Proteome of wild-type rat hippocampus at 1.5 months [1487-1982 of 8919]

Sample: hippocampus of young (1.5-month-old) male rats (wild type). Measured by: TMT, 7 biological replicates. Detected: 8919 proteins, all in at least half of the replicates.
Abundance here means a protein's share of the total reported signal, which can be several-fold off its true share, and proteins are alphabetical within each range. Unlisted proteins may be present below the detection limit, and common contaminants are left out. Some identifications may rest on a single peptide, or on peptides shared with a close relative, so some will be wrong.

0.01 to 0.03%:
* ATP-binding cassette, subfamily A (ABC1), member 8a (Abca8a)
* Lysophosphatidylserine lipase ABHD12 (Abhd12)
* Phosphatidylserine lipase ABHD16A (Abhd16a)
* Abl-interactor 2 (Abi2)
* 3-ketoacyl-CoA thiolase A, peroxisomal (Acaa1a)
* Arf-GAP with coiled-coil, ANK repeat and PH domain-containing protein (Acap2)
* Acyl-coenzyme A thioesterase 2, mitochondrial (Acot2)
* Acyl-CoA synthetase family member 3 (Acsf3)
* Long-chain-fatty-acid--CoA ligase 4 (Acsl4)
* Acetyl-coenzyme A synthetase (Acss1)
* Propionate--CoA ligase (Acss2)
* Beta-centractin (Actr1b)
* Actin related protein 3B (Actr3b)
* Adenosine kinase (Adk)
* Agrin (Agrn)
* Apical junction component 1 homolog (Ajm1)
* A-kinase anchor protein 2 (Akap2)
* Ank2
* Annexin A2 (Anxa2)
* Anxa4
* Amyloid beta precursor protein binding family A member 1 (Apba1)
* Adenomatous polyposis coli protein (Apc)
* Apoptosis inhibitor 5 (Api5)
* Adipocyte plasma membrane-associated protein (Apmap)
* DCC-interacting protein 13-beta (Appl2)
* Brefeldin A-inhibited guanine nucleotide-exchange protein 1 (Arfgef1)
* Rho GTPase activating protein 23 (Arhgap23)
* ADP-ribosylation factor-like protein 3 (Arl3)
* PRA1 family protein (Arl6ip5)
* Armadillo repeat-containing protein 10 (Armc10)
* Damage-control phosphatase ARMT1 (Armt1)
* Arylsulfatase B (Arsb)
* Acid ceramidase (Asah1)
* Arf-GAP with SH3 domain, ANK repeat and PH domain-containing protein 1 (Asap1)
* ArfGAP with SH3 domain, ankyrin repeat and PH domain 2 (Asap2)
* Ubiquitin-like-conjugating enzyme ATG3 (Atg3)
* Ubiquitin-like modifier-activating enzyme ATG7 (Atg7)
* Endoplasmic reticulum transmembrane helix translocase (Atp13a1)
* Calcium-transporting ATPase (Atp2c1)
* ATP synthase F(0) complex subunit k, mitochondrial (Atp5mk)
* Phospholipid-transporting ATPase (Atp9a)
* Large proline-rich protein BAG6 (Bag6)
* Bcap31
* 2-oxoisovalerate dehydrogenase subunit alpha (Bckdha)
* BCL2-associated transcription factor 1, isoform CRA_a (Bclaf1)
* Breakpoint cluster region protein (Bcr)
* Brain-enriched guanylate kinase-associated protein (Begain)
* BMP/retinoic acid-inducible neural-specific protein 1 (Brinp1)
* Similar to human chromosome 1 open reading frame 198 (C19h1orf198)
* Voltage-dependent N-type calcium channel subunit alpha-1B (Cacna1b)
* Calcium voltage-gated channel auxiliary subunit alpha2delta 2 (Cacna2d2)
* Multifunctional protein CAD (Cad)
* Cell adhesion molecule 4 (Cadm4)
* Non-muscle caldesmon (Cald1)
* Calumenin (Calu)
* Calmodulin-regulated spectrin-associated protein 1 (Camsap1)
* Calpain small subunit 1 (Capns1)
* Cystathionine beta-synthase (Cbs)
* Chromobox 3 (Cbx3)
* Coiled-coil and C2 domain-containing protein 1A (Cc2d1a)
* Coiled-coil domain-containing protein 22 (Ccdc22)
* PAT complex subunit CCDC47 (Ccdc47)
* Coiled-coil domain-containing protein 93 (Ccdc93)
* Ccsap
* CD59 glycoprotein (Cd59)
* Tetraspanin (Cd81)
* CDC42 effector protein 4 (Cdc42ep4)
* Cadherin-13 (Cdh13)
* Protein CDV3 homolog (Cdv3)
* CUGBP Elav-like family member 1 (Celf1)
* Cep192
* Chitinase domain-containing protein 1 (Chid1)
* Charged multivesicular body protein 1A (Chmp1a)
* Charged multivesicular body protein 5 (Chmp5)
* Cysteine and histidine-rich domain-containing protein 1 (Chordc1)
* Chloride intracellular channel protein (Clic4)
* Enthoprotin (Clint1)
* Calmin (Clmn)
* Mitochondrial disaggregase (Clpb)
* ATP-dependent Clp protease proteolytic subunit (Clpp)
* Calsyntenin-1 (Clstn1)
* Clustered mitochondria protein homolog (Cluh)
* Cannabinoid receptor 1 (Cnr1)
* Catechol O-methyltransferase (Comt)
* Coatomer subunit gamma (Copg2)
* Cytochrome c oxidase subunit 7A2-like, mitochondrial (Cox7a2l)
* Cpm
* Cartilage acidic protein 1 (Crtac1)
* Lambda-crystallin homolog (Cryl1)
* Casein kinase I isoform delta (Csnk1d)
* Chondroitin sulfate proteoglycan 4 (Cspg4)
* Chondroitin sulfate proteoglycan 5 (Cspg5)
* Cystatin-C (Cst3)
* Cathepsin B (Ctsb)
* Ubiquitin carboxyl-terminal hydrolase CYLD (Cyld)
* Dynactin subunit 4 (Dctn4)
* Putative hydrolase DDAH2 (Ddah2)
* DDHD domain containing 2 (Ddhd2)
* Dolichyl-diphosphooligosaccharide--protein glycosyltransferase 48 kDa subunit (Ddost)
* Probable ATP-dependent RNA helicase DDX46 (Ddx46)
* Probable ATP-dependent RNA helicase DDX6 (Ddx6)
* 2,4-dienoyl-CoA reductase [(3E)-enoyl-CoA-producing], mitochondrial (Decr1)
* Density-regulated protein (Denr)
* ATP-dependent RNA helicase DHX30 (Dhx30)
* Protein diaphanous homolog 1 (Diaph1)
* DIRAS family GTPase 1 (Diras1)
* DIS3-like exonuclease 2 (Dis3l2)
* Disks large-associated protein 4 (Dlgap4)
* Dystrophin (Dmd)
* DnaJ (Hsp40) homolog, subfamily B, member 1 (Predicted), isoform CRA_b (Dnajb1)
* DnaJ heat shock protein family (Hsp40) member B4 (Dnajb4)
* DnaJ heat shock protein family (Hsp40) member C13 (Dnajc13)
* DnaJ homolog subfamily C member 7 (Dnajc7)
* Dedicator of cyto-kinesis 3 (Dock3)
* Dipeptidyl peptidase 2 (Dpp7)
* Developmentally regulated GTP binding protein 2 (Drg2)
* D-aminoacyl-tRNA deacylase (Dtd1)
* Dystrobrevin (Dtna)
* Dync1i2
* Dynein light chain roadblock-type 1 (Dynlrb1)
* Delta(3,5)-Delta(2,4)-dienoyl-CoA isomerase, mitochondrial (Ech1)
* Ethylmalonyl-CoA decarboxylase (Echdc1)
* Enoyl-CoA delta isomerase 1, mitochondrial (Eci1)
* Enoyl-CoA delta isomerase 2 (Eci2)
* EH domain binding protein 1 (Ehbp1)
* Eukaryotic translation initiation factor 3 subunit F (Eif3f)
* Eukaryotic translation initiation factor 3 subunit G (Eif3g)
* Eukaryotic translation initiation factor 3 subunit H (Eif3h)
* Eukaryotic translation initiation factor 3 subunit I (Eif3i)
* Eukaryotic translation initiation factor 3 subunit J (Eif3j)
* Eukaryotic translation initiation factor 3 subunit L (Eif3l)
* RNA helicase (Eif4a1)
* Eukaryotic initiation factor 4A-III (Eif4a3)
* Eukaryotic translation initiation factor 5B (Eif5b)
* Extracellular leucine-rich repeat and fibronectin type III domain containing 2 (Elfn2)
* Elongin-B (Elob)
* Elongator complex protein 2 (Elp2)
* Elongator complex protein 3 (Elp3)
* Echinoderm microtubule-associated protein-like 1 (Eml1)
* Echinoderm microtubule-associated protein-like 2 (Eml2)
* receptor protein-tyrosine kinase (Ephb2)
* Epidermal growth factor receptor pathway substrate 15 (Eps15)
* Erlin-2 (Erlin2)
* Erp44
* S-formylglutathione hydrolase (Esd)
* Eukaryotic peptide chain release factor subunit 1 (Etf1)
* Exocyst complex component 3 (Exoc3)
* Fumarylacetoacetase (Fah)
* Family with sequence similarity 120 member B (Fam120b)
* Protein FAM136A (Fam136a)
* Phenylalanine--tRNA ligase alpha subunit (Farsa)
* F-box/LRR-repeat protein 16 (Fbxl16)
* Ferrochelatase (Fech)
* Fibrinogen beta chain (Fgb)
* Fibroblast growth factor 12 (Fgf12)
* Mitochondrial fission 1 protein (Fis1)
* peptidylprolyl isomerase (Fkbp15)
* peptidylprolyl isomerase (Fkbp3)
* Fkbp5
* Peptidyl-prolyl cis-trans isomerase FKBP8 (Fkbp8)
* Protein flightless-1 homolog (Flii)
* Formin-like 1 (Fmnl1)
* Fibronectin type III and SPRY domain-containing protein 1 (Fsd1)
* Fibronectin type III and SPRY domain containing 1-like (Fsd1l)
* RNA-binding protein FXR1 (Fxr1)
* Fxr2 protein (Fxr2)
* RIKEN cDNA D430041D05 gene like (G2)
* Lysosomal alpha-glucosidase (Gaa)
* Gamma-aminobutyric acid receptor-associated protein-like 2 (Gabarapl2)
* Gamma-aminobutyric acid receptor subunit beta-2 (Gabrb2)
* Gamma-aminobutyric acid receptor subunit gamma-2 (Gabrg2)
* Growth arrest-specific protein 7 (Gas7)
* Glutamate--cysteine ligase catalytic subunit (Gclc)
* Ganglioside-induced differentiation-associated protein 1-like 1 (Gdap1l1)
* ATPase Get3 (Get3)
* Elongation factor G, mitochondrial (Gfm1)
* Gfod1
* ADP-ribosylation factor-binding protein GGA3 (Gga3)
* Glutathione hydrolase 7 (Ggt7)
* Glycine cleavage system P protein (Gldc)
* Glutaredoxin-3 (Glrx3)
* Glycolipid transfer protein (GLTP)
* GDP-mannose 4,6 dehydratase (Gmds)
* GMP reductase (Gmpr)
* G protein subunit gamma 13 (Gng13)
* Guanine nucleotide-binding protein-like 1 (Gnl1)
* Golgin A3 (Golga3)
* Golgi reassembly stacking protein 2 (Gorasp2)
* Glycerophosphocholine phosphodiesterase GPCPD1 (Gpcpd1)
* Metabotropic glutamate receptor 7 (Grm7)
* Glycogen synthase kinase-3 beta (Gsk3b)
* Glutathione S-transferase kappa 1 (Gstk1)
* Glutathione S-transferase theta-2 (Gstt2)
* General transcription factor II-I (Gtf2i)
* Guanylate cyclase soluble subunit alpha-2 (Gucy1a2)
* Guanylate cyclase soluble subunit beta-1 (Gucy1b1)
* Guanylate kinase (Guk1)
* HBS1-like protein (Hbs1l)
* Host cell factor 1 (Hcfc1)
* Protein deacetylase HDAC6 (Hdac6)
* Hepatoma-derived growth factor-related protein 3 (Hdgfl3)
* Heme-binding protein 1 (Hebp1)
* E3 ubiquitin-protein ligase (Hectd1)
* HECT and RLD domain containing E3 ubiquitin protein ligase family member 1 (Herc1)
* Beta-hexosaminidase subunit beta (Hexb)
* 3-hydroxyisobutyrate dehydrogenase, mitochondrial (Hibadh)
* Adenosine 5'-monophosphoramidase HINT1 (Hint1)
* Histidine triad nucleotide binding protein 2 (Hint2)
* Hist2h2ac
* Hydroxymethylglutaryl-CoA lyase, mitochondrial (Hmgcl)
* Heterogeneous nuclear ribonucleoprotein A0 (Hnrnpa0)
* Heterogeneous nuclear ribonucleoprotein D-like (Hnrnpdl)
* Heterogeneous nuclear ribonucleoprotein U-like 1 (Hnrnpul1)
* Hydroxysteroid dehydrogenase-like protein 2 (Hsdl2)
* Heat shock 70 kDa protein 13 (Hspa13)
* Heat shock 70 kDa protein 1A (Hspa1a)
* Immunoglobulin-like domain containing receptor 2 (Ildr2)
* Inosine-5'-monophosphate dehydrogenase 2 (Impdh2)
* Inpp1
* Phosphatidylinositol 4,5-bisphosphate 5-phosphatase A (Inpp5j)
* Importin 4 (Ipo4)
* IQ motif and Sec7 domain ArfGEF 3 (Iqsec3)
* Irgq
* Integrin subunit alpha 6 (Itga6)
* Integrin subunit alpha V (Itgav)
* Integrin beta (Itgb1)
* Inter-alpha-trypsin inhibitor heavy chain H3 (Itih3)
* Intersectin 2 (Itsn2)
* Junctophilin (Jph3)
* Jupiter microtubule associated homolog 1 (Jpt1)
* Potassium voltage-gated channel subfamily A member 1 (Kcna1)
* Calcium-activated potassium channel subunit alpha-1 (Kcnma1)
* Potassium voltage-gated channel subfamily Q member 2 (Kcnq2)
* KIAA1549 homolog (Kiaa1549)
* KIAA1671 homolog (Kiaa1671)
* Kinesin-like protein (Kif3a)
* KIF-binding protein (Kifbp)
* Kinase non-catalytic C-lobe domain-containing protein 1 (Kndc1)
* Kynurenine--oxoglutarate transaminase 3 (Kyat3)
* Galectin-1 (Lgals1)
* Phospholysine phosphohistidine inorganic pyrophosphate phosphatase (Lhpp)
* Protein lin-7 homolog C (Lin7c)
* Lingo1
* Leucyl-cystinyl aminopeptidase (Lnpep)
* Endoplasmic reticulum junction formation protein lunapark (Lnpk)
* Small ribosomal subunit protein eS17 (LOC100362366)
* LOC100911847
* Large ribosomal subunit protein uL15 (LOC102547604)
* LOC108348044
* Lipopolysaccharide-responsive and beige-like anchor protein (Lrba)
* Leucine-rich repeat-containing protein 59 (Lrrc59)
* Volume-regulated anion channel subunit LRRC8A (Lrrc8a)
* Latexin (Lxn)
* Core histone macro-H2A.1 (Macroh2a1)
* Alpha-mannosidase 2C1 (Man2c1)
* Microtubule-associated protein 1 light chain 3 beta 2 (Map1lc3b)
* Serine/threonine-protein kinase MARK1 (Mark1)
* MAP/microtubule affinity-regulating kinase 3 (Mark3)
* Methionine adenosyltransferase 2 subunit beta (Mat2b)
* Methylcrotonoyl-CoA carboxylase subunit alpha, mitochondrial (Mccc1)
* Methylcrotonoyl-CoA carboxylase beta chain, mitochondrial (Mccc2)
* Methyl-CpG-binding protein 2 (Mecp2)
* LRP chaperone MESD (Mesd)
* Mitochondrial fission factor (Mff)
* F-actin monooxygenase (Mical3)
* Calcium uptake protein 1, mitochondrial (Micu1)
* Calcium uptake protein 3, mitochondrial (Micu3)
* Mlec
* Myelin-associated oligodendrocyte basic protein (Mobp)
* Protein MON2 homolog (Mon2)
* Mitochondrial pyruvate carrier 2 (Mpc2)
* MAGUK p55 subfamily member 3 (Mpp3)
* 3-mercaptopyruvate sulfurtransferase (Mpst)
* ATP synthase F(0) complex subunit 8 (Mt-atp8)
* NADH-ubiquinone oxidoreductase chain 4 (Mt-nd4)
* NADH-ubiquinone oxidoreductase chain 5 (Mt-nd5)
* Mitochondrial carrier homolog 1 (Mtch1)
* Major vault protein (Mvp)
* Mydgf
* Nicotinamide phosphoribosyltransferase (Nampt)
* Neuronal calcium sensor 1 (Ncs1)
* Nuclear distribution protein nudE-like 1 (Ndel1)
* NADH dehydrogenase [ubiquinone] 1 beta subcomplex subunit 11, mitochondrial (Ndufb11)
* Ndufb6
* NADH dehydrogenase [ubiquinone] 1 beta subcomplex subunit 7 (Ndufb7)
* NADH dehydrogenase [ubiquinone] 1 beta subcomplex subunit 8, mitochondrial (Ndufb8)
* NADH dehydrogenase [ubiquinone] 1 beta subcomplex subunit 9 (Ndufb9)
* NADH dehydrogenase [ubiquinone] iron-sulfur protein 6, mitochondrial (Ndufs6)
* Nectin-1 (Nectin1)
* Ubiquitin-like protein NEDD8 (Nedd8)
* Neogenin (Neo1)
* NEWGENE_621351
* Cysteine desulfurase (Nfs1)
* Deaminated glutathione amidase (Nit1)
* Omega-amidase NIT2 (Nit2)
* Neuroligin-2 (Nlgn2)
* Nmral1
* Glycylpeptide N-tetradecanoyltransferase 1 (Nmt1)
* Nucleolar and coiled-body phosphoprotein 1 (Nolc1)
* Nuclear protein localization protein 4 homolog (Nploc4)
* Nardilysin (Nrdc)
* Cytosolic purine 5'-nucleotidase (Nt5c2)
* BDNF/NT-3 growth factors receptor (Ntrk2)
* Negative regulator of ubiquitin-like proteins 1 (Nub1)
* Diphosphoinositol polyphosphate phosphohydrolase 1 (Nudt3)
* Nuclear pore complex protein Nup93 (Nup93)
* NACHT and WD repeat domain containing 2 (Nwd2)
* phosphoinositide 5-phosphatase (Ocrl)
* 5-oxoprolinase (Oplah)
* Oxysterol-binding protein (Osbpl6)
* Protein kinase C and casein kinase substrate in neurons 2 protein (Pacsin2)
* Serine/threonine-protein kinase PAK 2 (Pak2)
* Palm2
* Protocadherin 9 (Pcdh9)
* Programmed cell death protein 10 (Pdcd10)
* Dual specificity calcium/calmodulin-dependent 3',5'-cyclic nucleotide phosphodiesterase 1B (Pde1b)
* PDZ and LIM domain protein 5 (Pdlim5)
* [Pyruvate dehydrogenase [acetyl-transferring]]-phosphatase 1, mitochondrial (Pdp1)
* Prefoldin subunit 2 (Pfdn2)
* Prefoldin subunit 6 (Pfdn6)
* Serine/threonine-protein phosphatase PGAM5, mitochondrial (Pgam5)
* GPI inositol-deacylase (Pgap1)
* 6-phosphogluconolactonase (Pgls)
* Phosphoglucomutase 2 (Pgm2)
* Glycerol-3-phosphate phosphatase (Pgp)
* Membrane-associated progesterone receptor component 2 (Pgrmc2)
* Phosphorylase b kinase regulatory subunit (Phkb)
* Phosphatidylinositol 3-kinase catalytic subunit type 3 (Pik3c3)
* Phosphatidylinositol 5-phosphate 4-kinase type-2 gamma (Pip4k2c)
* Phosphatidylinositol transfer protein, membrane-associated 2 (Pitpnm2)
* Presequence protease, mitochondrial (Pitrm1)
* 1-phosphatidylinositol 4,5-bisphosphate phosphodiesterase gamma-1 (Plcg1)
* Phosphoinositide phospholipase C (Plcl2)
* 5'-3' exonuclease PLD3 (Pld3)
* Pyridoxal phosphate homeostasis protein (Plpbp)
* Phospholipid phosphatase 3 (Plpp3)
* Pinin (Pnn)
* Calcium-independent phospholipase A2-gamma (Pnpla8)
* Polyribonucleotide nucleotidyltransferase 1, mitochondrial (Pnpt1)
* Protein phosphatase 1H (Ppm1h)
* Serine/threonine-protein phosphatase 6 catalytic subunit (Ppp6c)
* Protein phosphatase 6, regulatory subunit 3 (Ppp6r3)
* cAMP-dependent protein kinase catalytic subunit beta (Prkacb)
* cAMP-dependent protein kinase type I-beta regulatory subunit (Prkar1b)
* Protein arginine methyltransferase 8 (Prmt8)
* Pre-mRNA-processing factor 19 (Prpf19)
* Peripherin (Prph)
* Proline-rich transmembrane protein 3 (Prrt3)
* Proteasome subunit beta (Psmb1)
* Proteasome subunit beta type-2 (Psmb2)
* Proteasome subunit beta type-4 (Psmb4)
* Proteasome 26S subunit, non-ATPase 7 (Psmd7)
* Polypyrimidine tract-binding protein 2 (Ptbp2)
* Prostaglandin E synthase 2 (Ptges2)
* Focal adhesion kinase 1 (Ptk2)
* Parathymosin (Ptms)
* Poly(U)-binding-splicing factor PUF60 (Puf60)
* Ras-related protein Rab-21 (Rab21)
* small monomeric GTPase (Rab5c)
* Ras-related protein Rab-6B (Rab6b)
* Ras-related protein Rab-8B (Rab8b)
* Ral GTPase activating protein non-catalytic subunit beta (Ralgapb)
* Ras-related protein Rap-2b (Rap2b)
* Ras GTPase-activating protein 1 (Rasa1)
* Ras GTPase-activating protein 3 (Rasa3)
* RB1-inducible coiled-coil protein 1 (Rb1cc1)
* Rbbp4
* RNA-binding motif protein, X chromosome retrogene-like (Rbmxrtl)
* Retinol dehydrogenase 14 (Rdh14)
* Regulator of G-protein signaling 14 (Rgs14)
* Ras homolog gene family member T1 (Rhot1)
* 2-iminobutanoate/2-iminopropanoate deaminase (Rida)
* Regulator of microtubule dynamics protein 3 (Rmdn3)
* Ring finger protein 214 (Rnf214)
* mRNA cap guanine-N(7) methyltransferase (Rnmt)
* Large ribosomal subunit protein eL15 (Rpl15)
* Large ribosomal subunit protein uL23 (Rpl23al1)
* Rpl34
* Large ribosomal subunit protein eL33 (Rpl35a)
* Large ribosomal subunit protein uL6 (Rpl9)
* Large ribosomal subunit protein P1 (Rplp1)
* Dolichyl-diphosphooligosaccharide--protein glycosyltransferase subunit 2 (Rpn2)
* 40S ribosomal protein S12 (Rps12l1)
* Small ribosomal subunit protein uS19 (Rps15)
* Small ribosomal subunit protein uS12 (Rps23)
* Rps25
* Small ribosomal subunit protein eS28 (Rps28)
* Small ribosomal subunit protein uS7 (Rps5)
* RNA transcription, translation and transport factor protein (Rtraf)
* S100a13
* small monomeric GTPase (Sar1a)
* NAD(+) hydrolase SARM1 (Sarm1)
* Secretogranin-3 (Scg3)
* Secernin 3 (Scrn3)
* Semaphorin-7A (Sema7a)
* Serine protease inhibitor A3L (Serpina3l)
* Serpinb6a
* Serpinh1
* SEC14 domain and spectrin repeat-containing protein 1 (Sestd1)
* Protein SET (Set)
* Histone-lysine N-methyltransferase SETD7 (Setd7)
* Seizure 6-like protein 2 (Sez6l2)
* Splicing factor 3A subunit 1 (Sf3a1)
* Splicing factor 3a, subunit 3 (Sf3a3)
* SH3 domain-containing kinase-binding protein 1 (Sh3kbp1)
* Shisa family member 6 (Shisa6)
* Shisa family member 7 (Shisa7)
* Signal-induced proliferation-associated 1 like 3 (Sipa1l3)
* SKI2 subunit of superkiller complex (Skic2)
* Solute carrier family 15 member 2 (Slc15a2)
* Mitochondrial adenyl nucleotide antiporter SLC25A23 (Slc25a23)
* Solute carrier family 2, facilitated glucose transporter member 1 (Slc2a1)
* Probable proton-coupled zinc antiporter SLC30A3 (Slc30a3)
* Slc30a9
* Sodium- and chloride-dependent GABA transporter 1 (Slc6a1)
* Sarcolemma associated protein (Slmap)
* Smap2 protein (Smap2)
* SWI/SNF-related matrix-associated actin-dependent regulator of chromatin subfamily A member 4 (Smarca4)
* Structural maintenance of chromosomes protein (Smc1a)
* Acid sphingomyelinase-like phosphodiesterase (Smpdl3b)
* Small nuclear ribonucleoprotein-associated protein B (Snrpb)
* Small nuclear ribonucleoprotein Sm D2 (Snrpd2)
* Beta-1-syntrophin (Sntb1)
* Sorting nexin 27 (Snx27)
* Sorting nexin-3 (Snx3)
* Sorting nexin-30 (Snx30)
* Sorting nexin 4 (Snx4)
* Sortilin-related VPS10 domain containing receptor 2 (Sorcs2)
* Sperm antigen with calponin homology and coiled-coil domains 1 (Specc1)
* SPHK1 interactor, AKAP domain containing (Sphkap)
* Proto-oncogene tyrosine-protein kinase Src (Src)
* Signal recognition particle subunit SRP54 (Srp54)
* Signal recognition particle subunit SRP68 (Srp68)
* Serine and arginine rich splicing factor 4 (Srsf4)
* Signal transducer and activator of transcription (Stat1)
* Stomatin-like protein 2, mitochondrial (Stoml2)
* Striatin-3 (Strn3)
* Syntaxin-binding protein 6 (Stxbp6)
* Activated RNA polymerase II transcriptional coactivator p15 (Sub1)
* SURP and G patch domain containing 2 (Sugp2)
* Switching B-cell complex subunit SWAP70 (Swap70)
* Synaptotagmin-12 (Syt12)
* Synaptotagmin 3 (Syt3)
* Protein TANC2 (Tanc1)
* TBC1 domain family, member 10b (Tbc1d10b)
* Tubulin-specific chaperone A (Tbca)
* Tubulin-specific chaperone D (Tbcd)
* Transcription elongation factor A like 3 (Tceal6)
* Transcription elongation regulator 1 (Tcerg1)
* Teneurin-2 (Tenm2)
* Transcription factor A, mitochondrial (Tfam)
* Acyl-coenzyme A thioesterase THEM4 (Them4)
* Transmembrane 9 superfamily member 2 (Tm9sf2)
* Transmembrane and coiled-coil domain family 2 (Tmcc2)
* Cell cycle control protein (Tmem30a)
* Novel acetylcholine receptor chaperone (Tmem35a)
* Thioredoxin-related transmembrane protein 1 (Tmx1)
* Thioredoxin-related transmembrane protein 2 (Tmx2)
* Thioredoxin-related transmembrane protein 4 (Tmx4)
* Toll-interacting protein (Tollip)
* Translocase of outer mitochondrial membrane 40 (Tomm40)
* DNA topoisomerase 1 (Top1)
* TP53-binding protein 1 (Tp53bp1)
* Tumor protein D52 (Tpd52)
* Tubulin polymerization-promoting protein family member 3 (Tppp3)
* Transformer-2 protein homolog beta (Tra2b)
* Trafficking protein particle complex subunit 10 (Trappc10)
* Trafficking protein particle complex subunit 8 (Trappc8)
* Tripartite motif-containing protein 46 (Trim46)
* CCA tRNA nucleotidyltransferase 1, mitochondrial (Trnt1)
* Tspan7
* Thiosulfate sulfurtransferase (Tst)
* Protein tweety homolog 1 (Ttyh1)
* Tubulin alpha-8 chain (Tuba8)
* Tubb6
* Splicing factor U2AF subunit (U2af2)
* NEDD8-activating enzyme E1 catalytic subunit (Uba3)
* Ubiquilin 2 (Ubqln2)
* Ubiquitin carboxyl-terminal hydrolase isozyme L3 (Uchl3)
* Cytochrome b-c1 complex subunit 6, mitochondrial (Uqcrh)
* Ubiquitin carboxyl-terminal hydrolase (Usp15)
* ubiquitinyl hydrolase 1 (Usp24)
* Utrophin (Utrn)
* Vbp1
* Vacuolar protein sorting 13 homolog D (Vps13d)
* Vacuolar protein sorting-associated protein 26A (Vps26a)
* Vacuolar protein sorting-associated protein 33B (Vps33b)
* Vacuolar protein sorting-associated protein 45 (Vps45)
* vesicle-fusing ATPase (Vps4b)
* Vacuolar protein sorting-associated protein 51 homolog (Vps51)
* Vacuolar protein sorting-associated protein 52 homolog (Vps52)
* WASH complex subunit 2 (Washc2)
* WD repeat domain 13 (Wdr13)
* WD repeat-containing protein 48 (Wdr48)
* non-specific serine/threonine protein kinase (Wnk1)
* Zyxin (Zyx)